Title: Arabidopsis thaliana RH20 (DEAD-box ATP-dependent RNA helicase 20)

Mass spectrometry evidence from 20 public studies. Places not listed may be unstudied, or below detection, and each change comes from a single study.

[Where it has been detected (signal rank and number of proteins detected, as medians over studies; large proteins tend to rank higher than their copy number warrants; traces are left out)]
* mature pollen  rank 910 of 3700 (1 study)
* cell suspension culture  rank 1600 of 4800 (1 study)
* root  rank 2100 of 7100 (4 studies, 2000 to 2500)
* embryo  rank 1200 of 1900 (1 study)
* cultured cells  rank 2300 of 5100 (2 studies, 1400 to 3200)
* whole plant  rank 3200 of 6500 (3 studies, 2300 to 4400)
* seed  rank 3500 of 7800 (1 study)
* seedling  rank 3200 of 6000 (6 studies, 1200 to 4100)

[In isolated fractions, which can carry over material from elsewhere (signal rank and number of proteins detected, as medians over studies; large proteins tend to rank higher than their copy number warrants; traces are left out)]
* cultured cells, clathrin-coated vesicles  rank 430 of 3400 (1 study)

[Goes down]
* Arabidopsis thaliana Col-0 plants; nitrogen starvation vs control with nitrogen: 2.3-fold (n=4)
* Arabidopsis thaliana plants; nitrogen starvation vs control with nitrogen, in atg5 knockout: 1.6-fold (n=4)
* Arabidopsis thaliana plants; nitrogen starvation vs control with nitrogen, in atg7 knockout: 5.2-fold (n=4)
* Arabidopsis thaliana plants; nitrogen starvation vs control with nitrogen, in atg8 nine-gene mutant: 2.7-fold (n=4)